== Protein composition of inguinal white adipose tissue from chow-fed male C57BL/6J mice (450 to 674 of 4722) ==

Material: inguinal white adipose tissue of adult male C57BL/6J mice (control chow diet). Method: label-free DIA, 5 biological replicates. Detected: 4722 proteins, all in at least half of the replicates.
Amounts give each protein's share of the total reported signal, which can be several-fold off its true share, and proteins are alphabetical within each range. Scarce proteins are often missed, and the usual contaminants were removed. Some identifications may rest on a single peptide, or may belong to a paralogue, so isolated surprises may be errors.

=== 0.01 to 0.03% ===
  Aacs
  Abcd2
  Abhd14b
  Abhd5
  Acadsb
  Acadvl
  Ace
  Acot2
  Acox1
  Adh1
  Adh5
  Adk
  Akr1a1
  Aldh1a7
  Aldh9a1
  Anks1a
  Anp32b
  Anxa4
  Anxa7
  Ap1b1
  Apex1
  Apoh
  Arf4
  Atic
  Atp1a2
  Auh
  Banf1
  Bckdha
  Blvrb
  Capn8
  Carhsp1
  Cbr2
  Cct2
  Cct3
  Cct4
  Cct7
  Cct8
  Cd47
  Ces1f
  Cfb
  Cfi
  Chdh
  Clic1
  Clic4
  Col28a1
  Copb2
  Cope
  Cox4i1
  Cox6b1
  Cox7a2
  Cp
  Cpa3
  Cpt2
  Crat
  Cyb5a
  Cyb5r3
  Dars1
  Ddost
  Ddt
  Des
  Dhx15
  Dlat
  Dstn
  Ehd1
  Eif2s1
  Eif3c
  Eif3j1/Eif3j2
  Eif4h
  Elavl1
  Elob
  Etf1
  Etfdh
  Fgg
  Fn1
  Fscn1
  Fubp1
  Gars1
  Gdi1
  Glo1
  Glrx3
  Gpt
  Gstm2
  Gstp1
  Gyg1
  H1-0
  H1-1
  H2az1/H2az2
  Hcls1
  Hdac1
  Hip1
  Hk2
  Hmgb1
  Hnrnpf
  Hnrnpl
  Hnrnpm
  Hnrnpu
  Hp1bp3
  Hprt1
  Hsd17b4
  Hspa4
  Hyou1
  Ifi30
  Ifitm3
  Impa1
  Isoc1
  Itgb1
  Itgb2
  Khsrp
  Kpnb1
  Lamp1
  Lasp1
  Ldhb
  M6pr
  Macroh2a1
  Magoh
  Maob
  Mapre1
  Mccc2
  Mfap2
  Mpdu1
  Mrc1
  Mtch2
  Mtco2
  Mup20
  Myadm
  Myl12b
  Ncl
  Ndrg2
  Ndufa4
  Ndufs2
  Ndufv1
  Ndufv2
  Nefl
  Nid2
  Nme2
  Nnmt
  Nucb1
  Pa2g4
  Pabpc1
  Pcbp2
  Pdia4
  Pdlim1
  Pdxk
  Pgls
  Pgm2
  Plec
  Plg
  Ppp1ca
  Prpf19
  Psma3
  Psma4
  Psma6
  Psmb2
  Psmb9
  Psmc1
  Psmc4
  Psmd7
  Psme2
  Ptges3
  Ptpa
  Ptpn6
  Pygm
  Rab35
  Rac1
  Ralb
  Rcn3
  Rnpep
  Rpl14
  Rpl26
  Rpl29
  Rpl35
  Rpl7a
  Rps13
  Rps18
  Rps28
  Rps8
  Rrbp1
  S100a11
  Sar1b
  Sars1
  Scd1
  Sec11a
  Septin7
  Septin8
  Sfpq
  Sgta
  Slc25a10
  Slc4a1
  Smarce1
  Snd1
  Snx2
  Snx5
  Sod2
  Srm
  Ssr1
  Stat1
  Suclg1
  Suclg2
  Sumo2/Sumo3
  Syncrip
  Sypl1
  Tapbp
  Tardbp
  Tcp1
  Tecr
  Tmpo
  Tnnt3
  Tpm3
  Tpt1
  Trex1
  Trim28
  Txndc17
  Txndc5
  U2af2
  Uba1
  Ube2n
  Ugt1a6
  Uqcrc2
  Uqcrfs1
  Vapa
  Vat1
  Vdac1
  Vps35
  Vwa5a
  Xdh